Title: Homo sapiens Cyclin-dependent kinase inhibitor 1B (CDKN1B)

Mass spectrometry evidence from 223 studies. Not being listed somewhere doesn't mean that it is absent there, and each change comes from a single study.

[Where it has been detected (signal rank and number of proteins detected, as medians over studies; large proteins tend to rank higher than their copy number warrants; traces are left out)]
- neurons; rank 330 of 5800 (1 study)
- double-positive cells; rank 430 of 5800 (1 study)
- memory T cells; rank 1100 of 5500 (1 study)
- EBC-1 cells; rank 1000 of 5000 (2 studies, 850 to 1200)
- LGG275 astrocytoma cells; rank 1100 of 5300 (1 study)
- naive T cells; rank 1200 of 5400 (1 study)
- regulatory T cells; rank 900 of 3100 (1 study)
- conventional CD4+ T cells; rank 1100 of 3000 (1 study)
- neural progenitor cells; rank 1600 of 5700 (1 study)
- CD3+ T cells; rank 1200 of 3100 (1 study)
- intestine; rank 1100 of 2200 (1 study)
- CD4+CCR6+ T cells; rank 1700 of 5000 (1 study)
- motor cortex; rank 1300 of 3000 (1 study)
- MKL-1 cells (Homo sapiens with Merkel cell polyomavirus); rank 1600 of 3900 (1 study)
- peripheral blood mononuclear cells; rank 2000 of 6300 (3 studies, 1900 to 2400)
- mammary xenograft tumor (Homo sapiens with Mus musculus); rank 2300 of 8100 (1 study)
- PeTa cells; rank 1600 of 3700 (1 study)
- iPSC-derived retinal pigment epithelium; rank 2300 of 7600 (1 study)
- cerebellum; rank 1600 of 3500 (4 studies, 1200 to 2000)
- iPSC-derived neural cells; rank 2400 of 8300 (1 study)
- DKFZ-BT66 cells; rank 2000 of 5700 (1 study)
- dorsolateral prefrontal cortex; rank 1400 of 2800 (1 study)
- bronchoalveolar lavage fluid; rank 1200 of 2000 (1 study)
- AMO-1 cells; rank 2000 of 5300 (1 study)
- telencephalic organoids; rank 2100 of 5900 (1 study)
- neutrophils; rank 1700 of 3800 (2 studies, 770 to 2600)
- stem cell-derived islets; rank 2000 of 4700 (1 study)
- CD8+ T cells; rank 1500 of 2600 (1 study)
- KMS-34 cells; rank 2000 of 4700 (1 study)
- chronic lymphocytic leukemia cells; rank 1900 of 4000 (2 studies, 1300 to 2600)
- frontal cortex; rank 2000 of 4100 (3 studies, 1300 to 3200)
- occipital cortex; rank 1900 of 3800 (1 study)
- MCF7 and T47D cells; rank 2700 of 7400 (1 study)
- thymus; rank 1800 of 3100 (1 study)
- ovary; rank 1900 of 3600 (2 studies, 1400 to 2500)
- iPSC-derived dopaminergic neurons; rank 3100 of 8800 (1 study)
- WaGa cells (Homo sapiens with Merkel cell polyomavirus); rank 2100 of 4200 (1 study)
- pluripotent stem cell-derived neurons; rank 2200 of 4100 (1 study)
- lung; rank 3500 of 9800 (2 studies, 2700 to 4400)
- JJN-3 cells; rank 3400 of 8400 (1 study)
- jejunal mucosa; rank 2900 of 6400 (1 study)
- induced regulatory T cells; rank 2200 of 3500 (1 study)
- jejunal enterocytes; rank 2900 of 6200 (1 study)
- patient-derived glioblastoma cells; rank 2400 of 4100 (1 study)
- HAP1 cells; rank 3300 of 7200 (7 studies, 1900 to 4100)
- urinary bladder; rank 2600 of 4600 (1 study)
- cerebral cortex; rank 2900 of 5600 (3 studies, 2000 to 3700)
- pancreatic neuroendocrine neoplasm; rank 3200 of 7000 (1 study)
- iPSC-derived midbrain dopaminergic neurons; rank 3200 of 6800 (2 studies, 2000 to 4400)
- hippocampus; rank 2700 of 4700 (2 studies, 2200 to 3100)
- tonsil; rank 2800 of 5000 (1 study)
- Merkel cell carcinoma xenograft tumor (Homo sapiens with Mus musculus); rank 4100 of 11000 (1 study)
- cortical organoids; rank 2900 of 5400 (2 studies, 2500 to 3300)
- leukemic stem/progenitor cells; rank 3500 of 7800 (1 study)
- entorhinal cortex; rank 2800 of 4800 (1 study)
- breast tumor; rank 2800 of 4900 (1 study)
- iPSC-derived neuronal cells; rank 3600 of 7600 (1 study)
- pancreatic islets; rank 3000 of 5200 (2 studies, 1800 to 4200)
- mobilized peripheral blood CD34+ cells; rank 3800 of 8300 (1 study)
- VCaP cells; rank 3500 of 7100 (1 study)
- RCC4 cells; rank 3300 of 6300 (1 study)
- KBM-7 cells; rank 3700 of 7500 (1 study)
- brain; rank 3000 of 4900 (4 studies, 2200 to 4100)
- premotor cortex; rank 2600 of 3700 (1 study)
- aortic valve; rank 2600 of 3800 (1 study)
- COR-L24 cells; rank 4000 of 8500 (1 study)
- LS1034 cells; rank 3900 of 7900 (1 study)
- SEM cells; rank 4000 of 8100 (1 study)
- bone marrow plasma cells; rank 3100 of 4900 (2 studies, 2500 to 3800)
- T47D cells; rank 3700 of 6900 (1 study)
- right atrium; rank 3300 of 5200 (2 studies, 2900 to 3700)
- monocyte-derived macrophages; rank 3400 of 5800 (1 study)
- colon; rank 3500 of 5800 (2 studies, 2400 to 4600)
- perirhinal cortex; rank 3200 of 4900 (1 study)
- medulloblastoma; rank 4100 of 7700 (2 studies, 3500 to 4600)
- NCI-H929 cells; rank 4300 of 8500 (1 study)
- luminal progenitor cells; rank 3600 of 5800 (1 study)
- U937 cells; rank 4100 of 7300 (1 study)
- K562 cells; rank 3700 of 6100 (2 studies, 2400 to 5100)
- LNCaP cells; rank 3800 of 6300 (1 study)
- cervical squamous cell carcinoma cells; rank 3800 of 6300 (1 study)
- BT-549 cells; rank 4100 of 7200 (2 studies, 3500 to 4700)
- RC-K8 cells; rank 4300 of 7800 (1 study)
- lymphoma cell lines; rank 4600 of 9100 (1 study)
- TT cells; rank 4400 of 8100 (1 study)
- T cells; rank 3600 of 5400 (1 study)
- K029A cells; rank 3900 of 6300 (1 study)
- ovarian clear cell carcinoma cells; rank 3900 of 6100 (1 study)
- CA1 region of hippocampus; rank 3700 of 5300 (1 study)
- DKFZ-BT40 cells; rank 3800 of 5600 (1 study)
- tumor; rank 4000 of 6200 (1 study)
- MCF7 cells; rank 4300 of 7300 (6 studies, 2400 to 5400)
- medulloblastoma tumor; rank 4700 of 8300 (1 study)
- 22Rv1 cells; rank 4400 of 7300 (1 study)
- MDA-MB-231 cells; rank 4300 of 7000 (3 studies, 3700 to 5600)
- cerebral organoids; rank 4500 of 7500 (3 studies, 3400 to 4600)
- induced neurons; rank 4700 of 8100 (2 studies, 4100 to 5300)
- MM.1S cells; rank 4600 of 7600 (2 studies, 4100 to 5100)
- NB1 cells; rank 4800 of 8300 (2 studies, 2600 to 7000)
- ARPE-19 cells; rank 4800 of 8300 (1 study)
- kidney cortex; rank 4100 of 6200 (1 study)
- OPM-2 cells; rank 4800 of 8100 (1 study)
- aortic endothelial cells; rank 4900 of 8600 (1 study)
- HUVEC; rank 4600 of 7500 (2 studies, 4400 to 4800)
- HFFF2 cells; rank 4400 of 6700 (1 study)
- HFFF-TERT fibroblasts (Homo sapiens with Vaccinia virus); rank 4500 of 7200 (1 study)
- A549 cells; rank 4800 of 7900 (5 studies, 2700 to 6200)
- PC-3 cells; rank 5000 of 8300 (2 studies, 4300 to 5600)
- HepG2 cells; rank 4900 of 8000 (4 studies, 4000 to 6500)
- synovial membrane; rank 4600 of 7000 (1 study)
- jejunal enteroids; rank 4500 of 6700 (1 study)
- A-498 cells; rank 4800 of 7400 (1 study)
- colorectal tumor; rank 5600 of 10000 (1 study)
- colon organoids; rank 4900 of 7500 (1 study)
- white matter; rank 4700 of 6900 (1 study)
- HMy2.C1R cells; rank 5000 of 7700 (1 study)
- skin organoid epidermis; rank 4800 of 7100 (1 study)
- SW480 cells; rank 5300 of 8500 (1 study)
- hTERT RPE-1 cells; rank 5200 of 7800 (2 studies, 4900 to 5500)
- prostate cancer cells; rank 5800 of 9600 (1 study)
- HFFF-TERT fibroblasts (Homo sapiens with Human betaherpesvirus 5); rank 5400 of 7800 (1 study)
- MD55A3 cells; rank 5400 of 7700 (1 study)
- liver endothelial cells; rank 5700 of 8400 (1 study)
- brain endothelial cells; rank 5700 of 8500 (1 study)
- ovarian tumor; rank 6000 of 8900 (1 study)
- SH-SY5Y cells; rank 6200 of 9400 (3 studies, 4400 to 6600)
- head and neck squamous cell carcinoma tumor; rank 6300 of 9200 (1 study)

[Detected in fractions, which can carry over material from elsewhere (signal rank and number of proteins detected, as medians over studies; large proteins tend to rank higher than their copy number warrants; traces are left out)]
- retina, lysis buffer extract; rank 210 of 4400 (1 study)
- hippocampus, lysis buffer extract; rank 390 of 4300 (1 study)
- hippocampus, RIPA buffer extract; rank 920 of 4200 (1 study)
- LS1034 cells, culture medium; rank 1200 of 5700 (1 study)
- retina, RIPA buffer extract; rank 1100 of 4600 (1 study)

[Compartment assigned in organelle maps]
- nucleus; NCI-H1568 cells, NCI-H1975 cells, NCI-H2009 cells, NCI-H727 cells
- cytosol; SGBS preadipocytes, A549 cells

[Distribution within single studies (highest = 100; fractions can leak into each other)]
- prostate cancer cell lines 100, haematopoietic and lymphoid cancer cell lines 89, breast cancer cell lines 59, lung cancer cell lines 49, down to soft tissue cancer cell lines 22
- MCF7 cells 100, LCC2 cells 84, HCC1569 cells 77, HCC1187 cells 68, down to HCC1954 cells 30
- CAL-51 cells 100, HCC1419 cells 88, MCF7 cells 82, T47D cells 44, down to MDA-MB-157 cells 27
- SUM185PE cells 100, MDA-MB-453 cells 44, HCC1937 cells 39, BT-549 cells 24, down to MDA-MB-468 cells 16
- COG-LL-394h cells 100, MN-60 cells 74, SEM cells 74, Kasumi-10 cells 65, down to RPMI-8402 cells 17
- MCF7 cells 100, LPS141 cells 19, NCI-H1975 cells 17, BLM cells 16, down to Jurkat cells 9

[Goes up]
- PeS-9 (4 µM, 48 h) vs DMSO vehicle, in human 22Rv1 prostate cancer cells: quantified only in PeS-9 48 h (n=3)
- vemurafenib (24 h) vs untreated, in human A375 melanoma cells: 2.6× (n=3)
- gefitinib (24 h) vs untreated, both with control siRNA, in human A431 epidermoid carcinoma cells: 1.7× (n=3)
- gefitinib (48 h) vs untreated, both with control siRNA, in human A431 epidermoid carcinoma cells: 3.7× (n=3)
- gefitinib (48 h) vs untreated, both with BCL6 siRNA, in human A431 epidermoid carcinoma cells: 1.4× (n=3)
- NS1 G184R vs NS1 G184 virus (dsRNA-binding mutant, F103/M106 background), in human A549 cells: quantified only in dsRBD mutant FM G184R (n=6)
- quiescent (G0) vs cycling (G1), in human acute myeloid leukemia cells sorted by cell-cycle state: 2× (n=3)
- 20 µM E2 vs untreated, in human BT474 breast cancer cells: 1.7× (n=4)
- cortical organoids (IDMA medium) vs undifferentiated iPSCs, in 10-week cortical organoids differentiated from human induced pluripotent stem cells vs human induced pluripotent stem cells (UCLiOO017-A-1 line): quantified only in IDMA organoid (n=3)
- Torin plus CK2 inhibitor vs Torin alone, in cultured human cells (FamC set): 1.5× (n=4)
- Torin plus ATR inhibitor vs Torin alone, in cultured human cells (FamC set): 1.7× (n=4)
- FBL knockdown vs scrambled control, 48 h, in cultured human cells: 1.4× (n=3)
- FBL knockdown vs scrambled control, 96 h, in cultured human cells: 1.7× (n=3)
- 14 days of differentiation (PBS) vs undifferentiated, in human neural stem cells differentiated in culture for 14 days vs human neural stem cells in culture: 2.9× (n=3)
- embryoid bodies vs iPSCs, in embryoid bodies differentiated from human hi12 iPSCs vs human hi12 induced pluripotent stem cells: 2.6× (n=3)
- embryoid body differentiation vs undifferentiated stem cells, in embryoid bodies differentiated from human HS980 embryonic stem cells vs human HS980 embryonic stem cells: 1.4× (n=3)
- late basophilic stage vs proerythroblast/early basophilic stage, in FACS-sorted erythroid cells from in vitro differentiation of human CD34+ hematopoietic stem and progenitor cells: 2.1× (n=4)
- polychromatophilic stage vs late basophilic stage, in FACS-sorted erythroid cells from in vitro differentiation of human CD34+ hematopoietic stem and progenitor cells: 2.9× (n=4)
- orthochromatic stage vs polychromatophilic stage, in FACS-sorted erythroid cells from in vitro differentiation of human CD34+ hematopoietic stem and progenitor cells: 2.7× (n=4)
- YRDC knockdown vs control knockdown, both in high threonine medium, in human GSC456 glioblastoma stem cells: 1.4× (n=4)
- NUP58 hypomorphic mutant clones vs empty vector control, both early passage, in human HAP1 cells: 1.6× (n=3)
- gefitinib-resistant HCC827/GR vs parental HCC827, in human HCC827 lung adenocarcinoma cells: 3.2× (n=3)
- ATP5F1B knockout vs wild type, in human HEK293 cells: quantified only in ATP5F1B KO (n=3)
- MLN4924 vs DMSO in complete medium, in human HEK293T cells: 7.2× (n=4)
- MG132 vs DMSO in cysteine-free medium, in human HEK293T cells: 3.8× (n=4)
- MLN4924 vs DMSO in cysteine-free medium, in human HEK293T cells: 7× (n=4)
- day 11 vs day 7 of culture, in human hematopoietic stem cells cultured ex vivo: quantified only in Day 11 (n=4)
- oleic and palmitic acid (7 days) vs no fatty acids, in 3D spheroids of human HepG2/C3A hepatocyte cells grown in rotary bioreactors for 21 days: 3× (n=3)
- MG132 (from 2 h after infection) vs no MG132, in vaccinia virus infection at 12 h, in human HFFF-TERT fibroblasts: 1.4× (n=3)
- day 7 vs day 0 of differentiation, in human imBMEP-A immortalized bone marrow erythroid progenitor cells: 23× (n=8)
- DMAG-17 (3 days) vs untreated, in proliferative early-passage human IMR90 lung fibroblasts: 3× (n=3)
- serum starvation (0.01% FBS, 1 day) vs complete medium, in proliferative early-passage human IMR90 lung fibroblasts: 1.8× (n=3)
- 8 uM Bortezomib (4 h) vs untreated, proliferative cells, in human IMR90 lung fibroblasts: 1.8× (n=4)
- 8 uM Bortezomib (4 h) vs untreated, senescent cells, in human IMR90 lung fibroblasts: 1.7× (n=4)
- day 1 vs day 0 of neuronal differentiation, in H9 human embryonic stem cells differentiating into induced neurons by NGN2 induction: 1.5× (n=2)
- day 2 vs day 0 of neuronal differentiation, in H9 human embryonic stem cells differentiating into induced neurons by NGN2 induction: 2.9× (n=2)
- day 4 vs day 0 of neuronal differentiation, in H9 human embryonic stem cells differentiating into induced neurons by NGN2 induction: 7.4× (n=2)
- day 6 vs day 0 of neuronal differentiation, in H9 human embryonic stem cells differentiating into induced neurons by NGN2 induction: 13× (n=2); this study has 3 more such comparisons
- day 7 of neuronal induction vs undifferentiated iPSCs, in human iPSC-derived cells carrying doxycycline-inducible NGN2, cultured feeder-free: quantified only in Day 7 neurons (n=3)
- day 7 of neuronal differentiation vs undifferentiated iPSCs, in human KOLF2.1J iPSCs differentiated into neurons in culture: 3.6× (n=5)
- day 10 of neuronal differentiation vs undifferentiated iPSCs, in human KOLF2.1J iPSCs differentiated into neurons in culture: 2.9× (n=5)
- day 14 of neuronal differentiation vs undifferentiated iPSCs, in human KOLF2.1J iPSCs differentiated into neurons in culture: 1.9× (n=5)
- day 21 of neuronal differentiation vs undifferentiated iPSCs, in human KOLF2.1J iPSCs differentiated into neurons in culture: 1.8× (n=5)
- day 28 of neuronal differentiation vs undifferentiated iPSCs, in human KOLF2.1J iPSCs differentiated into neurons in culture: 1.7× (n=5)
- day 4 of differentiation vs day 0 iPSCs, in human Ff-I01 iPSCs differentiated into hepatocyte-like cells in 2D culture: 15× (n=2)
- day 7 of differentiation vs day 0 iPSCs, in human Ff-I01 iPSCs differentiated into hepatocyte-like cells in 2D culture: 4.5× (n=3)
- day 9 of differentiation vs day 0 iPSCs, in human Ff-I01 iPSCs differentiated into hepatocyte-like cells in 2D culture: 1.9× (n=3)
- pitavastatin (24 h) vs DMSO, in BRAF-inhibitor resistant cells, in human K029A melanoma cells: 1.8× (n=3)
- 10-fold excess cysteine vs complete medium (24 h), in human K562 cells: 1.6× (n=4)
- triciribine (24 h) vs DMSO (24 h), in human KASUMI-10 acute lymphoblastic leukemia cells: 1.3× (n=4)
- 50 µM forskolin (24 h) vs ethanol solvent control, in human KGN granulosa tumor cells: 1.9× (n=3)
- differentiation day 1 (24 h) vs proliferating myoblasts (day -1), in immortalized human KM155C25 skeletal muscle satellite cells: 2× (n=3)
- differentiation day 2 (48 h) vs proliferating myoblasts (day -1), in immortalized human KM155C25 skeletal muscle satellite cells: 2.2× (n=3)
- differentiation day 3 (72 h) vs proliferating myoblasts (day -1), in immortalized human KM155C25 skeletal muscle satellite cells: 2.5× (n=3)
- differentiation day 4 (96 h) vs proliferating myoblasts (day -1), in immortalized human KM155C25 skeletal muscle satellite cells: 2.6× (n=3)
- 10 nM R1881 vs ethanol vehicle, in human LNCaP cells grown in charcoal-stripped serum medium: 2.3× (n=3)
- day 15 of differentiation vs day 0, wild type, in human LUHMES cells differentiated towards neurons in culture: quantified only in WT day 15 (n=3)
- STARD7 shRNA knockdown vs control shRNA, in human MCF7 breast cancer cells: 2.2× (n=3)
- palbociclib (24 h) vs DMSO, in human MM.1S multiple myeloma cells: 1.4× (n=2)
- dexamethasone vs solvent control, in human MM1.S multiple myeloma cells: 2× (n=4)
- dexamethasone plus spironolactone 10 µM vs solvent control, in human MM1.S multiple myeloma cells: 1.7× (n=4)
- 100 nM crenolanib vs DMSO control, in human MOLM-14 acute myeloid leukemia cells: 1.9× (n=3)
- crenolanib plus HPI-1 combination vs DMSO control, in human MOLM-14 acute myeloid leukemia cells: 1.8× (n=3)
- ALKAL2 with lorlatinib vs ALKAL2 alone, 24 h, in human NB1 neuroblastoma cells: 2.5× (n=2)
- IFN-γ (48 h) vs no IFN-γ, both with PTP4A1 siRNA, in human NCI-H1944 lung adenocarcinoma cells: 1.5× (n=3)
- day 120 vs day 40 in hSYN1::dTomato+ neurons, in hSYN1::dTomato-positive cells FACS-sorted from telencephalic organoids grown from human H9 dual reporter stem cells: 1.4× (n=3)
- RMC-7977 (24 h) vs DMSO, in human PANC-1 pancreatic cancer cells: 2.6× (n=3)
- RMC-7977 (168 h) vs DMSO, in human PANC-1 pancreatic cancer cells: 3.3× (n=3)
- sotorasib (3 days) vs DMSO, in human pancreatic ductal adenocarcinoma cells: 2.2× (n=3)
- sotorasib (5 days) vs DMSO, in human pancreatic ductal adenocarcinoma cells: 1.8× (n=3)
- β-boswellic acid (50 µM, 48 h) vs untreated, in human PC-3 prostate cancer cells: 1.7× (n=3)
- ZNF217 knockout vs wild type, in human RC-K8 lymphoma cell clones: 1.4× (n=4)
- day 3 vs day 0 of neuronal induction, 2D culture, in human ReNcell neural stem cells differentiated into neurons: 5× (n=2)
- day 8 vs day 0 of neuronal induction, 2D culture, in human ReNcell neural stem cells differentiated into neurons: 3.3× (n=2)
- day 3 vs day 0 of neuronal induction, 3D culture, in human ReNcell neural stem cells differentiated into neurons: 2.8× (n=2)
- day 8 vs day 0 of neuronal induction, 3D culture, in human ReNcell neural stem cells differentiated into neurons: 1.6× (n=2)
- retinoic acid then retinoic acid plus TPA in 10% FBS for 6 days vs undifferentiated, in human SH-SY5Y neuroblastoma cells: 3.3× (n=3)
- differentiation for 10 days vs undifferentiated, wild type, in human SH-SY5Y neuroblastoma cells: 2× (n=3)
- 10-fold excess cysteine vs complete medium (24 h), in human SKBR3 cells: 1.8× (n=3)
- acidic pH 6.4 vs pH 7.4, both in hypoxia, in human SW1222 colorectal cancer cells: 3.8× (n=3)
- PMA-differentiated M0 macrophages vs undifferentiated THP-1 monocytes, in PMA-differentiated human THP-1 macrophages vs human THP-1 cells: 1.5× (n=3)
- 2% DMSO vs N2B27 medium without DMSO, in human naive pluripotent stem cells differentiated in 2D culture toward trophectoderm: 1.6×
- 100 mM ethanol for 48 h vs untreated, in human VL-17A cells (HepG2 derivative overexpressing alcohol dehydrogenase and CYP2E1): 1.7× (n=5)
- TA shRNA knockdown vs no knockdown, both with doxycycline for 9 days, in human WaGa Merkel cell carcinoma cells: 1.6× (n=3)

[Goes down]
- 22Rv1 prostate cancer cells vs benign RWPE-1 cells, both in MEM, in human 22Rv1 prostate cancer cells vs human RWPE-1 benign prostate epithelial cells: 2.1× (n=3)
- A. baumannii outer membrane vesicles (100 μg/ml, 3 h) vs PBS, in human A549 lung epithelial cells: 1.9× (n=5)
- adrenocortical tumour vs normal adrenal tissue, in adrenal gland tissue from children: 2× (n=32)
- EBV infection (2 days) vs uninfected, in primary B cells isolated from human peripheral blood and cultured: 2.7× (n=3)
- EBV infection (4 days) vs uninfected, in primary B cells isolated from human peripheral blood and cultured: 14× (n=3)
- EBV infection (7 days) vs uninfected, in primary B cells isolated from human peripheral blood and cultured: 13× (n=3)
- EBV infection (14 days) vs uninfected, in primary B cells isolated from human peripheral blood and cultured: 9.3× (n=3)
- EBV infection (28 days) vs uninfected, in primary B cells isolated from human peripheral blood and cultured: 8.3× (n=3)
- smoldering myeloma vs MGUS, in CD138+ plasma cells selected from human bone marrow: 1.8× (n=20)
- 50 µM morphine (24 h) vs untreated, in primary human brain microvascular endothelial cells grown in culture: 1.9× (n=3)
- TNFa-mix vs untreated, in human Caco-2 cells: 1.8× (n=6)
- 24 h after BCR stimulation vs before stimulation, in primary chronic lymphocytic leukemia B cells from peripheral blood of patients, cultured ex vivo: 1.7× (n=6)
- KRAS G13D vs wild-type KRAS expression, in human HEK293 Flp-In T-REx cells with tetracycline-induced KRAS-APEX2 fusion: 1.6× (n=3)
- hypoxia (1% O2, 1 week) vs normoxia (21% O2), in human HEK293 wild-type cells: quantified only in Normoxia (n=3)
- acetaminophen vs DMSO vehicle, in human HepG2 hepatoma cells: 1.5× (n=3)
- vaccinia virus 4 h vs 18 h mock, in human HFFF-TERT fibroblasts: 1.6× (n=3)
- 6 h (S phase) vs 0 h after release from palbociclib arrest, in human hTERT-RPE-1 cells synchronised with palbociclib: 1.4× (n=2)
- 10 h (G2) vs 0 h after release from palbociclib arrest, in human hTERT-RPE-1 cells synchronised with palbociclib: 2.4× (n=2)
- 15 h (M/early G1) vs 0 h after release from palbociclib arrest, in human hTERT-RPE-1 cells synchronised with palbociclib: 1.9× (n=2)
- replicative senescent vs proliferative, both ATP-supplemented, in NP-40-soluble fraction of human IMR90 lung fibroblasts: 2.7× (n=4)
- replicative senescence vs proliferative, both treated with 8 uM Bortezomib for 4 h, in human IMR90 lung fibroblasts: 1.6× (n=4)
- iPSC 201B7 vs parental dermal fibroblasts, in human induced pluripotent stem cells 201B7 vs human dermal fibroblasts HDF1388 in culture: quantified only in Fibroblasts (n=3)
- H1N1 (MOI 5, 5 days) vs mock infection, in human iPSC-derived (KOLF2.1J) neurons differentiated for 21 days: 1.7× (n=3)
- activation for 18 h vs unstimulated, in human Jurkat T cells: 1.7× (n=3)
- chronic BRAF-inhibitor resistant vs parental, both DMSO-treated, in human K029A melanoma cells: 1.9× (n=3)
- pitavastatin plus GGPP vs pitavastatin alone, in BRAF-inhibitor resistant cells, in human K029A melanoma cells: 1.3× (n=3)
- PUM2 siRNA vs non-targeting siRNA, in human KGN granulosa tumor cells: 1.8× (n=3)
- LNCaP prostate cancer cells vs benign RWPE-1 cells, both in MEM, in human LNCaP prostate cancer cells vs human RWPE-1 benign prostate epithelial cells: 1.7× (n=3)
- stimulation (anti-CD3/CD28, IL-12, IL-18, 18 h) vs IL-2 only, in IL-2 expanded human MAIT cells isolated from blood and cultured: 4.4× (n=4)
- SARS-CoV-2 infection (72 h) vs mock infection, in primary human nasal epithelial cells differentiated at air-liquid interface: 1.5× (n=6)
- ALKAL2 (24 h) vs untreated, in human NB1 neuroblastoma cells: 1.4× (n=2)
- PC3 prostate cancer cells vs benign RWPE-1 cells, both in MEM, in human PC3 prostate cancer cells vs human RWPE-1 benign prostate epithelial cells: quantified only in RWPE-1 MEM (n=3)
- 12 h after enzymatic dissociation vs undissociated monolayer, in human induced pluripotent stem cell-derived retinal pigment epithelium monolayers: 1.5× (n=3)
- 48 h after enzymatic dissociation vs undissociated monolayer, in human induced pluripotent stem cell-derived retinal pigment epithelium monolayers: 1.5× (n=3)
- KSFM vs MEM culture medium in RWPE-1 cells, in human RWPE-1 benign prostate epithelial cells: 2.1× (n=3)
- temozolomide for 3 days vs untreated, in human U251 glioblastoma cells under continuous temozolomide treatment: 2.1× (n=5)
- temozolomide for 6 days vs untreated, in human U251 glioblastoma cells under continuous temozolomide treatment: 2.7× (n=5)
- temozolomide for 21 days vs untreated, in human U251 glioblastoma cells under continuous temozolomide treatment: 2.6× (n=5)
- etoposide-resistant WERI-ETOR vs parental WERI-RB1, in human WERI-RB1 retinoblastoma cells: 2.3× (n=5)

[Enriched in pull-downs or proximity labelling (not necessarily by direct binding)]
- IRF9-TurboID vs TurboID-GFP, both with IFN-α2 for 20 min, in streptavidin pull-downs of biotinylated proteins from human MRC-5/hTERT lung fibroblasts expressing TurboID fusions: 5.9× (n=3)
- IRF9-TurboID vs TurboID-GFP, both with IFN-α2 for 120 min, in streptavidin pull-downs of biotinylated proteins from human MRC-5/hTERT lung fibroblasts expressing TurboID fusions: 6× (n=3)
- GFP-WDR34-Q158* pull-down vs GFP alone, in anti-GFP pull-downs from human hTERT-RPE1 WDR34-knockout cells stably expressing GFP-tagged proteins: 2.3× (n=2)

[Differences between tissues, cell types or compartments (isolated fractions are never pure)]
- nucleus vs cytosol, resting cells, in Homo sapiens CD4+ T cells: 3.3× lower (n=3)
- membrane/organelle fraction vs cytosol, resting cells, in Homo sapiens CD4+ T cells: 2.7× lower (n=3)
- isolated cerebral vessels vs bulk cortical tissue, in cortical brain tissue of healthy adult humans: 11× lower (n=4)
- hSYN1::dTomato+ neurons vs SOX2::EGFP+ progenitors at day 40, in Homo sapiens: 3.9× higher (n=3)
- hSYN1::dTomato+ neurons vs SOX2::EGFP+ progenitors at day 60, in Homo sapiens: 2.2× higher (n=3)
- hSYN1::dTomato+ neurons vs SOX2::EGFP+ progenitors at day 90, in Homo sapiens: 1.8× higher (n=3)
- hSYN1::dTomato+ neurons vs SOX2::EGFP+ progenitors at day 120, in Homo sapiens: 1.7× higher (n=3)
- type II vs type I fibers, before training, in Homo sapiens skeletal muscle: 1.7× higher (n=12)
- type II vs type I fibers, before training, in Homo sapiens skeletal muscle: 1.9× higher (n=12)

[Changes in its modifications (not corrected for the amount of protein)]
- S10 phosphorylation (P46527): VEGFA (5 min) vs untreated, in human coronary artery endothelial cells in culture: 6.9× lower (n=4)
- S10 phosphorylation (P46527): orthochromatic stage vs polychromatophilic stage, in FACS-sorted erythroid cells from in vitro differentiation of human CD34+ hematopoietic stem and progenitor cells: 4.8× higher (n=4)
- S10 phosphorylation (P46527): MRTX1257 (24 h) vs DMSO, in human NCI-H358 lung cancer cells: 3.4× higher (n=4)
- S10 phosphorylation (P46527): MRTX1257 (24 h) vs DMSO, in human MIA PaCa-2 pancreatic cancer cells: 3× higher (n=4)
- S10 phosphorylation (P46527): vvDD-IL2 vaccinia virus infection vs mock, in human PANC-1 pancreatic carcinoma cells: 1.3× higher (n=4)
- S10 phosphorylation (P46527): DYRK1B-SFB overexpression (doxycycline, 36 h) vs DYRK1B control line, in human RPE1 epithelial cells: 1.3× higher (n=2)
- S10 phosphorylation (P46527): SCF (30 min) vs untreated, in human skin-derived mast cells cultured from skin: 1.9× lower (n=3)
- S10 phosphorylation (P46527): SCF (30 min) vs untreated, in human skin-derived mast cells cultured from foreskin tissue: 1.9× lower (n=3)
- S10 phosphorylation (P46527): 4 days vs 0 min of differentiation, in human pluripotent stem cells differentiating into cerebral organoids: 2× higher (n=4)
- S10 phosphorylation (P46527): 8 days vs 0 min of differentiation, in human pluripotent stem cells differentiating into cerebral organoids: 3.3× higher (n=4)
- S10 phosphorylation (P46527): MRTX1257 (24 h) vs DMSO, in human SW837 colorectal cancer cells: 1.4× higher (n=4)
- S140 phosphorylation (P46527): ionizing irradiation vs not irradiated, RICTOR knockdown, in human ACHN kidney cancer cells with RICTOR shRNA: 4× higher (n=4)
- S175 phosphorylation (P46527): CT45 siRNA vs control siRNA, carboplatin, in human 59M ovarian cancer cells: 2.4× lower (n=4)
- S175 phosphorylation (P46527): orthochromatic stage vs polychromatophilic stage, in FACS-sorted erythroid cells from in vitro differentiation of human CD34+ hematopoietic stem and progenitor cells: 2.3× higher (n=4)
- S178 phosphorylation (P46527): CT45 siRNA vs control siRNA, untreated, in human 59M ovarian cancer cells: 1.8× lower (n=4)
- S178 phosphorylation (P46527): orthochromatic stage vs polychromatophilic stage, in FACS-sorted erythroid cells from in vitro differentiation of human CD34+ hematopoietic stem and progenitor cells: 2.1× higher (n=4)
- S178 phosphorylation (P46527): MRTX1257 (72 h) vs DMSO, in human NCI-H358 lung cancer cells: 1.5× higher (n=4)
- S178 phosphorylation (P46527): 10 µM L41 (72 h) vs untreated, in human U251 glioblastoma cells: 5.1× higher (n=4)
- S178 phosphorylation (P46527): DYRK1A knockdown (doxycycline 72 h) vs same cells without doxycycline, in human U251 glioblastoma cells carrying doxycycline-inducible shRNA: 2.1× higher (n=4)
- T187 phosphorylation (P46527): cisplatin for 24 h vs untreated, V5 control cells, in human OVCAR5 ovarian cancer cells: 1.8× higher (n=4)